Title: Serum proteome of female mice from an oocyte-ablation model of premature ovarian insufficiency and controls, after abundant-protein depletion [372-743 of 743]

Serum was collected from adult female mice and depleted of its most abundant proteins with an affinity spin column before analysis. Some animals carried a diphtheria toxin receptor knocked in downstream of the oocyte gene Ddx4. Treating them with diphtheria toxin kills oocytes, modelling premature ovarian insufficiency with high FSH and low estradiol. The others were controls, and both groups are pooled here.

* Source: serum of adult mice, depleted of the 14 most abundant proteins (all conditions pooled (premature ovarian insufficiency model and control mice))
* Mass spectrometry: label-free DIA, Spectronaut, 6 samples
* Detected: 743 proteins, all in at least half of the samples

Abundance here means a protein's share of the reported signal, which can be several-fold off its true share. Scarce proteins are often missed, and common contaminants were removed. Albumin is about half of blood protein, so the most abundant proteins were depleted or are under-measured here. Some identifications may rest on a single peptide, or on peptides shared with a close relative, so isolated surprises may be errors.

Rank,Gene,Name,Amount (ppm),Found in
372,Rab27b,Ras-related protein Rab-27B,45,5/6
373,Mri1,Methylthioribose-1-phosphate isomerase,44,5/6
374,Hgf,Hepatocyte growth factor,43,5/6
375,Ube2n,Ubiquitin-conjugating enzyme E2 N,43,5/6
376,Angptl6,Angiopoietin-related protein 6,43,5/6
377,Bin2,Bridging integrator 2,43,5/6
378,Prnp,Major prion protein,43,6/6
379,Hspa13,Heat shock 70 kDa protein 13,43,6/6
380,Tor3a,Torsin-3A,43,6/6
381,Sell,L-selectin,42,6/6
382,Rap1gds1,Rap1 GTPase-GDP dissociation stimulator 1,42,6/6
383,Rab5c,Ras-related protein Rab-5C,42,6/6
384,Vars1,Valine--tRNA ligase,41,5/6
385,P01806,Ig heavy chain V region 441,40,4/6
386,Myl12b,Myosin regulatory light chain 12B,40,6/6
387,Eif4a1,Eukaryotic initiation factor 4A-I,40,5/6
388,Rab6a,Ras-related protein Rab-6A,40,4/6
389,Pmel,Melanocyte protein PMEL,39,5/6
390,Rpl8,Large ribosomal subunit protein uL2,39,4/6
391,Uxs1,UDP-glucuronic acid decarboxylase 1,39,6/6
392,Prkaca,cAMP-dependent protein kinase catalytic subunit alpha,38,6/6
393,Rbp4,Retinol-binding protein 4,38,6/6
394,Ank1,Ankyrin-1,37,3/6
395,Rpl27a,Large ribosomal subunit protein uL15,37,5/6
396,Cct8,T-complex protein 1 subunit theta,37,6/6
397,Ntn4,Netrin-4,37,6/6
398,P01878,Ig alpha chain C region,36,3/6
399,S100a6,Protein S100-A6,36,3/6
400,Apof,Apolipoprotein F,36,5/6
401,Pdcd10,Programmed cell death protein 10,35,5/6
402,Dipk2a,Divergent protein kinase domain 2A,35,6/6
403,Kif2a,Kinesin-like protein KIF2A,35,5/6
404,Myh8,Myosin-8,35,6/6
405,Vps35,Vacuolar protein sorting-associated protein 35,34,6/6
406,Eif5a,Eukaryotic translation initiation factor 5A-1,34,4/6
407,Fcn1,Ficolin-1,34,5/6
408,Dhrs1,Dehydrogenase/reductase SDR family member 1,34,5/6
409,Rab2a,Ras-related protein Rab-2A,34,6/6
410,Rnase2b,Ribonuclease 2B,34,6/6
411,Bin1,Myc box-dependent-interacting protein 1,34,6/6
412,Plin3,Perilipin-3,34,5/6
413,Rpl31,Large ribosomal subunit protein eL31,33,4/6
414,Mpp1,55 kDa erythrocyte membrane protein,33,5/6
415,Eif4a2,Eukaryotic initiation factor 4A-II,33,6/6
416,Masp1,Mannan-binding lectin serine protease 1,33,4/6
417,Arfip1,Arfaptin-1,33,5/6
418,Rnf123,E3 ubiquitin-protein ligase RNF123,33,6/6
419,Igkv12-41,Immunoglobulin kappa chain variable 12-41,33,5/6
420,Cfd,Complement factor D,33,5/6
421,Capn2,Calpain-2 catalytic subunit,32,6/6
422,Pafah1b2,Platelet-activating factor acetylhydrolase IB subunit alpha2,32,5/6
423,Ykt6,Synaptobrevin homolog YKT6,32,5/6
424,Dars1,"Aspartate--tRNA ligase, cytoplasmic",32,6/6
425,Apod,Apolipoprotein D,31,5/6
426,Pdcd6ip,Programmed cell death 6-interacting protein,31,6/6
427,Tubb5,Tubulin beta-5 chain,31,6/6
428,Ccl6,C-C motif chemokine 6,31,3/6
429,Cct4,T-complex protein 1 subunit delta,31,5/6
430,Htatip2,Protein HTATIP2,31,6/6
431,Saa1,Serum amyloid A-1 protein,31,3/6
432,Inf2,Inverted formin-2,30,5/6
433,St3gal6,"Type 2 lactosamine alpha-2,3-sialyltransferase",30,6/6
434,Hnrnpk,Heterogeneous nuclear ribonucleoprotein K,30,6/6
435,Etfb,Electron transfer flavoprotein subunit beta,30,6/6
436,Kras,GTPase KRas,30,3/6
437,Eif2s1,Eukaryotic translation initiation factor 2 subunit 1,30,4/6
438,Hbb-bh1,Hemoglobin subunit beta-H1,30,3/6
439,Rhog,Rho-related GTP-binding protein RhoG,29,6/6
440,Hspa5,Endoplasmic reticulum chaperone BiP,29,6/6
441,Afm,Afamin,29,5/6
442,Rab1b,Ras-related protein Rab-1B,29,6/6
443,Vcam1,Vascular cell adhesion protein 1,29,6/6
444,Cd248,Endosialin,29,5/6
445,Plxdc2,Plexin domain-containing protein 2,29,6/6
446,C1ra,Complement C1r-A subcomponent,28,5/6
447,Serpina11,Serpin A11,28,6/6
448,Atg3,Ubiquitin-like-conjugating enzyme ATG3,28,6/6
449,Ralb,Ras-related protein Ral-B,28,5/6
450,Rps2,Small ribosomal subunit protein uS5,28,6/6
451,Nampt,Nicotinamide phosphoribosyltransferase,28,6/6
452,Rps4x,Small ribosomal subunit protein eS4,28,6/6
453,Rpl26,Large ribosomal subunit protein uL24,27,5/6
454,Rab14,Ras-related protein Rab-14,27,4/6
455,Ahcy,Adenosylhomocysteinase,27,4/6
456,Huwe1,E3 ubiquitin-protein ligase HUWE1,27,5/6
457,Btk,Tyrosine-protein kinase BTK,27,5/6
458,Oaf,Out at first protein homolog,26,6/6
459,Hbb-y,Hemoglobin subunit epsilon-Y2,26,4/6
460,Ldha,L-lactate dehydrogenase A chain,26,6/6
461,Rpl23a,Large ribosomal subunit protein uL23,26,5/6
462,Itgb5,Integrin beta-5,26,4/6
463,Rasa3,Ras GTPase-activating protein 3,26,5/6
464,P01630,Ig kappa chain V-II region 7S34.1,26,4/6
465,Tnc,Tenascin,26,6/6
466,Pygb,"Glycogen phosphorylase, brain form",26,5/6
467,Tma7,Translation machinery-associated protein 7,26,3/6
468,Aars1,"Alanine--tRNA ligase, cytoplasmic",25,5/6
469,Rab1a,Ras-related protein Rab-1A,25,5/6
470,P01820,Ig heavy chain V region PJ14,24,4/6
471,Vwf,von Willebrand factor,24,4/6
472,Tgfbi,Transforming growth factor-beta-induced protein ig-h3,24,6/6
473,Bpgm,Bisphosphoglycerate mutase,24,5/6
474,Htra1,Serine protease HTRA1,23,5/6
475,Rps14,Small ribosomal subunit protein uS11,23,4/6
476,Eif4g1,Eukaryotic translation initiation factor 4 gamma 1,23,6/6
477,Dnajb4,DnaJ homolog subfamily B member 4,23,5/6
478,Glipr2,Golgi-associated plant pathogenesis-related protein 1,23,5/6
479,Cth,Cystathionine gamma-lyase,23,4/6
480,Oxsr1,Serine/threonine-protein kinase OSR1,23,5/6
481,Tuba8,Tubulin alpha-8 chain,23,6/6
482,Epb42,Protein 4.2,22,5/6
483,Snrpd1,Small nuclear ribonucleoprotein Sm D1,22,5/6
484,Psmd5,26S proteasome non-ATPase regulatory subunit 5,22,6/6
485,Ccl21a,C-C motif chemokine 21a,22,4/6
486,Ces2e,Pyrethroid hydrolase Ces2e,21,3/6
487,Ccn2,CCN family member 2,21,6/6
488,Serpina6,Corticosteroid-binding globulin,21,5/6
489,Ipo5,Importin-5,21,5/6
490,Map4,Microtubule-associated protein 4,21,5/6
491,Gstm2,Glutathione S-transferase Mu 2,21,5/6
492,Olfm1,Noelin,21,4/6
493,Rasgrp2,RAS guanyl-releasing protein 2,21,5/6
494,Snrpd3,Small nuclear ribonucleoprotein Sm D3,21,4/6
495,Ctse,Cathepsin E,20,3/6
496,Man2b1,Lysosomal alpha-mannosidase,20,4/6
497,Rps15a,Small ribosomal subunit protein uS8,20,6/6
498,Plin1,Perilipin-1,20,5/6
499,Rab7a,Ras-related protein Rab-7a,20,6/6
500,Plekhf2,Pleckstrin homology domain-containing family F member 2,20,3/6
501,Tnik,Traf2 and NCK-interacting protein kinase,20,4/6
502,Pa2g4,Proliferation-associated protein 2G4,20,3/6
503,Ak1,Adenylate kinase isoenzyme 1,20,6/6
504,Clec14a,C-type lectin domain family 14 member A,20,4/6
505,Map2k1,Dual specificity mitogen-activated protein kinase kinase 1,20,5/6
506,Ybx1,Y-box-binding protein 1,20,3/6
507,Cideb,Lipid transferase CIDEB,19,4/6
508,Pabpc1,Polyadenylate-binding protein 1,19,5/6
509,Blvra,Biliverdin reductase A,19,5/6
510,Proc,Vitamin K-dependent protein C,19,5/6
511,Podxl,Podocalyxin,19,3/6
512,Rrbp1,Ribosome-binding protein 1,19,5/6
513,Colec11,Collectin-11,19,4/6
514,Adsl,Adenylosuccinate lyase,19,5/6
515,H1-0,Histone H1.0,19,4/6
516,Ptprf,Receptor-type tyrosine-protein phosphatase F,19,5/6
517,Ubr4,E3 ubiquitin-protein ligase UBR4,19,6/6
518,Stk10,Serine/threonine-protein kinase 10,19,3/6
519,Mbl1,Mannose-binding protein A,19,3/6
520,Thbs4,Thrombospondin-4,19,5/6
521,Rps3,Small ribosomal subunit protein uS3,19,5/6
522,Sfrp2,Secreted frizzled-related protein 2,19,3/6
523,Naprt,Nicotinate phosphoribosyltransferase,19,5/6
524,Cpq,Carboxypeptidase Q,18,4/6
525,C2,Complement C2,18,5/6
526,Saa2,Serum amyloid A-2 protein,18,5/6
527,Tfrc,Transferrin receptor protein 1,18,4/6
528,Pcmt1,Protein-L-isoaspartate(D-aspartate) O-methyltransferase,18,4/6
529,Ap1b1,AP-1 complex subunit beta-1,18,6/6
530,Aebp1,Adipocyte enhancer-binding protein 1,17,4/6
531,Ywhaq,14-3-3 protein theta,17,5/6
532,Tor1a,Torsin-1A,17,5/6
533,Dync1li1,Cytoplasmic dynein 1 light intermediate chain 1,17,4/6
534,Rab18,Ras-related protein Rab-18,17,4/6
535,Btf3,Transcription factor BTF3,17,6/6
536,Lrrc47,Leucine-rich repeat-containing protein 47,17,6/6
537,Atp6v1d,V-type proton ATPase subunit D,17,5/6
538,Prdx6,Peroxiredoxin-6,16,5/6
539,Lrp1,Prolow-density lipoprotein receptor-related protein 1,16,6/6
540,Dnm3,Dynamin-3,16,5/6
541,Rsu1,Ras suppressor protein 1,16,5/6
542,Cnn2,Calponin-2,16,5/6
543,Prdx2,Peroxiredoxin-2,16,4/6
544,Herc4,Probable E3 ubiquitin-protein ligase HERC4,16,5/6
545,Eef2,Elongation factor 2,16,4/6
546,Taldo1,Transaldolase,16,4/6
547,Taok3,Serine/threonine-protein kinase TAO3,16,4/6
548,F9,Coagulation factor IX,16,5/6
549,Rpl29,Large ribosomal subunit protein eL29,16,4/6
550,Cct7,T-complex protein 1 subunit eta,16,5/6
551,Itgam,Integrin alpha-M,15,5/6
552,Prss23,Serine protease 23,15,4/6
553,Nqo1,NAD(P)H dehydrogenase [quinone] 1,15,5/6
554,Septin7,Septin-7,15,3/6
555,Pdgfa,Platelet-derived growth factor subunit A,15,3/6
556,Ap2m1,AP-2 complex subunit mu,15,4/6
557,Itgax,Integrin alpha-X,15,5/6
558,Rps16,Small ribosomal subunit protein uS9,15,6/6
559,Rpl6,Large ribosomal subunit protein eL6,15,4/6
560,Gfpt1,Glutamine--fructose-6-phosphate aminotransferase [isomerizing] 1,15,4/6
561,Treml2,Trem-like transcript 2 protein,15,3/6
562,Hspd1,"60 kDa heat shock protein, mitochondrial",15,4/6
563,Clic1,Chloride intracellular channel protein 1,15,4/6
564,Unc13d,Protein unc-13 homolog D,15,5/6
565,Proz,Vitamin K-dependent protein Z,14,3/6
566,Tppp3,Tubulin polymerization-promoting protein family member 3,14,5/6
567,Ckap5,Cytoskeleton-associated protein 5,14,5/6
568,Wars1,"Tryptophan--tRNA ligase, cytoplasmic",14,4/6
569,Fasn,Fatty acid synthase,14,5/6
570,Niban1,Protein Niban 1,14,4/6
571,Rps6ka3,Ribosomal protein S6 kinase alpha-3,14,5/6
572,Wfdc15b,WAP four-disulfide core domain protein 15B,14,3/6
573,Gsta1,Glutathione S-transferase A1,13,3/6
574,Psmd12,26S proteasome non-ATPase regulatory subunit 12,13,5/6
575,Tjp2,Tight junction protein 2,13,4/6
576,Plekho2,Pleckstrin homology domain-containing family O member 2,13,5/6
577,Ftcd,Formimidoyltransferase-cyclodeaminase,13,3/6
578,Rpl7,Large ribosomal subunit protein uL30,13,5/6
579,Ctsg,Cathepsin G,13,4/6
580,Rcc2,Protein RCC2,13,6/6
581,Colec10,Collectin-10,13,3/6
582,Ssb,Lupus La protein homolog,13,5/6
583,Macrod1,ADP-ribose glycohydrolase MACROD1,13,5/6
584,Sparcl1,SPARC-like protein 1,13,4/6
585,Rala,Ras-related protein Ral-A,13,5/6
586,Snrpa,U1 small nuclear ribonucleoprotein A,12,3/6
587,Ybx3,Y-box-binding protein 3,12,4/6
588,Ugp2,UTP--glucose-1-phosphate uridylyltransferase,12,4/6
589,Lrba,Lipopolysaccharide-responsive and beige-like anchor protein,12,4/6
590,Pdlim7,PDZ and LIM domain protein 7,12,4/6
591,Hs3st3a1/Hs3st3b1,Heparan sulfate glucosamine 3-O-sulfotransferase 3A1,12,5/6
592,Sfrp4,Secreted frizzled-related sequence protein 4,12,4/6
593,Mst1,Hepatocyte growth factor-like protein,12,5/6
594,Igkv9-120,Immunoglobulin kappa chain variable 9-120,12,4/6
595,Gstm1,Glutathione S-transferase Mu 1,12,4/6
596,Rpl23,Large ribosomal subunit protein uL14,12,5/6
597,Rps9,Small ribosomal subunit protein uS4,11,4/6
598,Chgb,Secretogranin-1,11,3/6
599,Daam1,Disheveled-associated activator of morphogenesis 1,11,4/6
600,Ncl,Nucleolin,11,3/6
601,Olfm3,Noelin-3,11,4/6
602,Ppp2r1b,Serine/threonine-protein phosphatase 2A 65 kDa regulatory subunit A beta isoform,11,4/6
603,Add2,Beta-adducin,11,3/6
604,Add1,Alpha-adducin,11,3/6
605,Chst11,Carbohydrate sulfotransferase 11,11,3/6
606,Zfyve1,Zinc finger FYVE domain-containing protein 1,11,3/6
607,Stat1,Signal transducer and activator of transcription 1,10,3/6
608,Rhof,Rho-related GTP-binding protein RhoF,10,5/6
609,Mob1b,MOB kinase activator 1B,10,4/6
610,Ube2o,(E3-independent) E2 ubiquitin-conjugating enzyme UBE2O,10,3/6
611,Hp,Haptoglobin,10,4/6
612,Gnai2,Guanine nucleotide-binding protein G(i) subunit alpha-2,10,3/6
613,Map2k2,Dual specificity mitogen-activated protein kinase kinase 2,10,5/6
614,P01674,Ig kappa chain V-III region PC 2154,10,3/6
615,Cyfip1,Cytoplasmic FMR1-interacting protein 1,10,4/6
616,Ptbp1,Polypyrimidine tract-binding protein 1,10,3/6
617,Rpl13,Large ribosomal subunit protein eL13,9.9,4/6
618,Cct2,T-complex protein 1 subunit beta,9.9,4/6
619,Mdh1,"Malate dehydrogenase, cytoplasmic",9.8,3/6
620,Lsm4,U6 snRNA-associated Sm-like protein LSm4,9.8,3/6
621,Ptpn12,Tyrosine-protein phosphatase non-receptor type 12,9.7,5/6
622,Hspa4,Heat shock 70 kDa protein 4,9.6,3/6
623,A2m,Alpha-2-macroglobulin-P,9.6,5/6
624,Pon3,Serum paraoxonase/lactonase 3,9.5,4/6
625,Reep6,Receptor expression-enhancing protein 6,9.5,3/6
626,Itga11,Integrin alpha-11,9.5,4/6
627,Cs,"Citrate synthase, mitochondrial",9.3,3/6
628,Fh,"Fumarate hydratase, mitochondrial",9.3,4/6
629,P01804,Ig heavy chain V-III region HPC76,9.2,3/6
630,Aldh9a1,4-trimethylaminobutyraldehyde dehydrogenase,9,4/6
631,Exoc3l4,Exocyst complex component 3-like protein 4,8.9,4/6
632,Ccl24,C-C motif chemokine 24,8.6,3/6
633,Rgs18,Regulator of G-protein signaling 18,8.5,3/6
634,Gcn1,Stalled ribosome sensor GCN1,8.4,5/6
635,Flii,Protein flightless-1 homolog,8.3,5/6
636,Ccn1,CCN family member 1,8.3,4/6
637,Psmd2,26S proteasome non-ATPase regulatory subunit 2,8.2,4/6
638,Lrrn4,Leucine-rich repeat neuronal protein 4,8.2,3/6
639,C1qtnf12,Adipolin,8.2,3/6
640,Sars1,"Serine--tRNA ligase, cytoplasmic",8.2,3/6
641,P01636,Ig kappa chain V-V region MOPC 149,8.2,4/6
642,Rpl38,Large ribosomal subunit protein eL38,8,5/6
643,Frzb,Secreted frizzled-related protein 3,7.9,3/6
644,Bzw2,eIF5-mimic protein 1,7.7,5/6
645,St6galnac6,"Alpha-N-acetylgalactosaminide alpha-2,6-sialyltransferase 6",7.6,3/6
646,Gapvd1,GTPase-activating protein and VPS9 domain-containing protein 1,7.5,3/6
647,Nbeal2,Neurobeachin-like protein 2,7.5,5/6
648,Npnt,Nephronectin,7.5,3/6
649,Col12a1,Collagen alpha-1(XII) chain,7.4,5/6
650,Arpc3,Actin-related protein 2/3 complex subunit 3,7.4,4/6
651,Mindy1,Ubiquitin carboxyl-terminal hydrolase MINDY-1,7.3,4/6
652,Inhbc,Inhibin beta C chain,7.3,4/6
653,Fut8,"Alpha-(1,6)-fucosyltransferase",7.3,3/6
654,Atp6v1e1,V-type proton ATPase subunit E 1,7.2,4/6
655,Ccdc124,Coiled-coil domain-containing protein 124,7.2,3/6
656,Skap2,Src kinase-associated phosphoprotein 2,7.2,3/6
657,Ube2m,NEDD8-conjugating enzyme Ubc12,7.2,3/6
658,Snx1,Sorting nexin-1,7.2,3/6
659,Fam114a1,Protein Noxp20,7.2,4/6
660,Rpl35,Large ribosomal subunit protein uL29,7.1,3/6
661,Tns1,Tensin-1,7.1,3/6
662,Cul3,Cullin-3,7.1,4/6
663,Chmp2a,Charged multivesicular body protein 2a,7,3/6
664,Gtpbp1,GTP-binding protein 1,7,4/6
665,Rps24,Small ribosomal subunit protein eS24,6.9,4/6
666,Ctnna1,Catenin alpha-1,6.9,4/6
667,Psmd3,26S proteasome non-ATPase regulatory subunit 3,6.8,4/6
668,Psme3,Proteasome activator complex subunit 3,6.8,3/6
669,Ppp6r1,Serine/threonine-protein phosphatase 6 regulatory subunit 1,6.8,3/6
670,Cand2,Cullin-associated NEDD8-dissociated protein 2,6.7,3/6
671,Rock2,Rho-associated protein kinase 2,6.6,3/6
672,Arl8b,ADP-ribosylation factor-like protein 8B,6.5,3/6
673,Plxna2/Plxna4,Plexin-A2,6.5,3/6
674,Ola1,Obg-like ATPase 1,6.4,3/6
675,Cyb5r3,NADH-cytochrome b5 reductase 3,6.4,3/6
676,Sdcbp,Syntenin-1,6.4,3/6
677,Akr1b8,Aldose reductase-related protein 2,6.4,5/6
678,Psmc2,26S proteasome regulatory subunit 7,6.2,3/6
679,Sod3,Extracellular superoxide dismutase [Cu-Zn],6.1,4/6
680,Sbds,Ribosome maturation protein SBDS,6.1,3/6
681,Npepps,Puromycin-sensitive aminopeptidase,6.1,3/6
682,Rps8,Small ribosomal subunit protein eS8,5.9,3/6
683,Nat2,Arylamine N-acetyltransferase 2,5.8,4/6
684,Lcp1,Plastin-2,5.7,3/6
685,Mogs,Mannosyl-oligosaccharide glucosidase,5.6,3/6
686,Serpina7,Thyroxine-binding globulin,5.5,3/6
687,Ggh,Gamma-glutamyl hydrolase,5.5,4/6
688,Chmp1b2,Charged multivesicular body protein 1B2,5.5,4/6
689,Ace,Angiotensin-converting enzyme,5.5,3/6
690,Pmm2,Phosphomannomutase 2,5.4,3/6
691,Aldh1a1,Aldehyde dehydrogenase 1A1,5.4,4/6
692,Eif3a,Eukaryotic translation initiation factor 3 subunit A,5.4,3/6
693,Coro1a,Coronin-1A,5.3,3/6
694,Hdgf,Hepatoma-derived growth factor,5.3,3/6
695,Myl11,Myosin regulatory light chain 11,5,3/6
696,Galnt2,Polypeptide N-acetylgalactosaminyltransferase 2,5,3/6
697,Psmc5,26S proteasome regulatory subunit 8,4.9,4/6
698,Tor1b,Torsin-1B,4.9,3/6
699,Ehbp1l1,EH domain-binding protein 1-like protein 1,4.9,3/6
700,Plcb3,"1-phosphatidylinositol 4,5-bisphosphate phosphodiesterase beta-3",4.8,4/6
701,Col6a1,Collagen alpha-1(VI) chain,4.8,3/6
702,Man1b1,"Endoplasmic reticulum mannosyl-oligosaccharide 1,2-alpha-mannosidase",4.8,3/6
703,Rpl36,Large ribosomal subunit protein eL36,4.7,3/6
704,Pdgfrl,Platelet-derived growth factor receptor-like protein,4.6,3/6
705,Entpd5,Ectonucleoside triphosphate diphosphohydrolase 5,4.5,3/6
706,Psmc6,26S proteasome regulatory subunit 10B,4.4,3/6
707,Gbp2,Guanylate-binding protein 2,4.4,3/6
708,Inhbe,Inhibin beta E chain,4.4,3/6
709,Aacs,Acetoacetyl-CoA synthetase,4.3,3/6
710,Hspa1b/Hspa1a,Heat shock 70 kDa protein 1B,4.3,4/6
711,Fau,Ubiquitin-like FUBI-ribosomal protein eS30 fusion protein,4.2,3/6
712,Esyt1,Extended synaptotagmin-1,4.2,4/6
713,Prdx1,Peroxiredoxin-1,4.1,3/6
714,Cul4b,Cullin-4B,4.1,4/6
715,Map2k4,Dual specificity mitogen-activated protein kinase kinase 4,4,3/6
716,Retnlg,Resistin-like gamma,4,3/6
717,Znf330,Zinc finger protein 330,4,3/6
718,Sar1a,Small COPII coat GTPase SAR1A,3.9,4/6
719,Nckap1,Nck-associated protein 1,3.8,3/6
720,Septin8,Septin-8,3.7,3/6
721,Cast,Calpastatin,3.6,4/6
722,Acot7,Cytosolic acyl coenzyme A thioester hydrolase,3.6,3/6
723,Snrpd2,Small nuclear ribonucleoprotein Sm D2,3.6,3/6
724,Cul5,Cullin-5,3.4,3/6
725,Tbcd,Tubulin-specific chaperone D,3.4,3/6
726,Ap3b1,AP-3 complex subunit beta-1,3.3,3/6
727,Rwdd4,RWD domain-containing protein 4,3.3,4/6
728,Ces3a,Carboxylesterase 3A,3.2,3/6
729,Ckb,Creatine kinase B-type,3.2,3/6
730,Fen1,Flap endonuclease 1,3.2,3/6
731,Myl9,Myosin regulatory light polypeptide 9,3.1,3/6
732,Gstp1,Glutathione S-transferase P 1,3.1,3/6
733,Stim1,Stromal interaction molecule 1,3,3/6
734,Trim23,E3 ubiquitin-protein ligase TRIM23,3,3/6
735,Ube2v1/Ube2v2,Ubiquitin-conjugating enzyme E2 variant 1,2.7,3/6
736,Tbc1d17,TBC1 domain family member 17,2.6,3/6
737,Tcp1,T-complex protein 1 subunit alpha,2.4,3/6
738,Lcp2,Lymphocyte cytosolic protein 2,2,3/6
739,Sptbn1,"Spectrin beta chain, non-erythrocytic 1",2,3/6
740,Rab21,Ras-related protein Rab-21,1.9,3/6
741,Tkfc,Triokinase/FMN cyclase,1.8,3/6
742,Dhdh,"Trans-1,2-dihydrobenzene-1,2-diol dehydrogenase",1.7,3/6
743,Idh3a,"Isocitrate dehydrogenase [NAD] subunit alpha, mitochondrial",1,3/6